RPS20 – Small ribosomal subunit protein bS20c, Arabidopsis thaliana

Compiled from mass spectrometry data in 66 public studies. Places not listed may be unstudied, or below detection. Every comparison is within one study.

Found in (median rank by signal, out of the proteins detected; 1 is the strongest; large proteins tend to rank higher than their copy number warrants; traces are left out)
- rosette  #270 of 3800 (3 studies, 210 to 1400)
- shoot  #450 of 4400 (5 studies, 190 to 1700)
- whole plant  #500 of 4600 (5 studies, 57 to 690)
- leaf  #430 of 2300 (16 studies, middle half 300 to 560)
- seedling (Arabidopsis thaliana with Actinacidiphila bryophytorum)  #510 of 2400 (1 study)
- seedling (Arabidopsis thaliana with Actinacidiphila cocklensis)  #540 of 2400 (1 study)
- seedling  #760 of 3800 (19 studies, middle half 380 to 1400)
- embryo  #840 of 1900 (1 study)
- mature pollen  #1300 of 3700 (1 study)
- seed  #2000 of 7800 (1 study)

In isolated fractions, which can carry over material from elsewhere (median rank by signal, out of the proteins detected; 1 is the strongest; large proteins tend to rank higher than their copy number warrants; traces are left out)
- seed, monosomes  #480 of 6300 (1 study)
- leaf, membranes  #290 of 2000 (2 studies, 220 to 350)
- leaf, thylakoid membranes  #210 of 1100 (3 studies, 170 to 250)
- seedling, heat-stable proteome  #190 of 650 (1 study)
- leaf, chloroplasts  #390 of 1400 (1 study)
- shoot, thylakoids  #540 of 2600 (1 study)
- leaf, cell wall  #550 of 2300 (1 study)
- seed, polysomes  #900 of 5300 (1 study)
- chloroplasts  #970 of 3700 (1 study)
- inflorescence, nuclei-enriched extract  #930 of 3200 (1 study)

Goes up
- rosette leaves of Arabidopsis thaliana Col-0 plants; combined high light and chilling stress (72 h) vs control conditions, in Col-0: 6.9× (n=3)
- seeds of Arabidopsis thaliana Col-0; 72 h vs 48 h after imbibition: 17× (n=3)
- seedlings of Arabidopsis thaliana Col-0; clpc1 mutant vs wild type: 1.8× (n=3)
- whole seedlings of Arabidopsis thaliana Col-0 grown 3 days in the dark; 24 h white light vs 0 h (etiolated): 1.5× (n=3)
- whole seedlings of Arabidopsis thaliana Col-0 grown 3 days in the dark; 48 h white light vs 0 h (etiolated): 2.4× (n=3)
- whole seedlings of Arabidopsis thaliana Col-0 grown 3 days in the dark; 72 h white light vs 0 h (etiolated): 3.2× (n=3)
- whole seedlings of Arabidopsis thaliana Col-0 grown 3 days in the dark; 96 h white light vs 0 h (etiolated): 3.2× (n=3)
- Arabidopsis thaliana cell suspension cultures; light-grown vs dark-grown: 2.1× (n=4)

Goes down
- chromatin-enriched fraction of 5-day-old etiolated Arabidopsis thaliana Col-0 seedling shoots; low phosphate with jasmonic acid vs control medium: 5.1× (n=3)
- rosette leaves of hydroponically grown Arabidopsis thaliana Col-0 plants; iron deficiency vs control: 1.6× (n=4)
- rosette leaves of hydroponically grown Arabidopsis thaliana Col-0 plants; simultaneous copper and iron deficiency vs control: 1.8× (n=4)
- leaves of 28-day-old Arabidopsis thaliana plants; pNHP2 line vs wild type: 1.7× (n=3)
- seeds of Arabidopsis thaliana accession Cvi-0 vs seeds of Arabidopsis thaliana accession Col-0; Cvi-0 vs Col-0, imbibed seeds, monosomal fraction: 23× (n=3)
- seeds of Arabidopsis thaliana accession Cvi-0 vs seeds of Arabidopsis thaliana accession Col-0; Cvi-0 vs Col-0, imbibed seeds, polysomal fraction: 4.9× (n=3)
- 3-day-old Arabidopsis thaliana seedlings; bpg2-2 mutant vs wild type: 3.3× (n=3)
- 3-day-old Arabidopsis thaliana seedlings; heterozygous uS10c deletion vs wild type: 1.7× (n=3)
- 3-day-old Arabidopsis thaliana seedlings; bpg2 mutant with heterozygous uS10c deletion vs wild type: 6.1× (n=3)
- seedlings of Arabidopsis thaliana Col-0; 150 mM NaCl for 2 days vs untreated, in Col-0: 10× (n=3)
- 6-day-old Arabidopsis thaliana Col-0 seedlings; lincomycin vs untreated, in Col-0: quantified only in Col-0 control (n=3)
- 6-day-old Arabidopsis thaliana gun1-102 mutant seedlings; lincomycin vs untreated, in gun1-102 mutant: quantified only in gun1 control (n=3)
- whole Arabidopsis thaliana plants; var1-1 mutant vs wild type, under cold stress at 12 °C: 3.1× (n=3)
- Arabidopsis thaliana Col-0 plants; nitrogen starvation vs control with nitrogen: 1.9× (n=4)
- Arabidopsis thaliana plants; nitrogen starvation vs control with nitrogen, in atg5 knockout: 4.2× (n=4)
- Arabidopsis thaliana plants; nitrogen starvation vs control with nitrogen, in atg7 knockout: 4.5× (n=4)
- Arabidopsis thaliana plants; nitrogen starvation vs control with nitrogen, in atg8 nine-gene mutant: 3.2× (n=4)

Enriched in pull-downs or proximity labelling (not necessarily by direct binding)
- anti-GFP pull-downs from leaves of adult Arabidopsis thaliana plants inoculated with Pseudomonas syringae pv. tomato DC3000 hrcC-; YFP-RH3 pull-down vs untransformed control, Pst DC3000 hrcC- inoculated: 13× (n=3)
- anti-GFP pull-downs from leaves of adult Arabidopsis thaliana plants inoculated with Pseudomonas syringae pv. tomato DC3000 (HopZ1a); YFP-RH3 pull-down vs untransformed control, Pst DC3000 (HopZ1a) inoculated: 4.7× (n=3)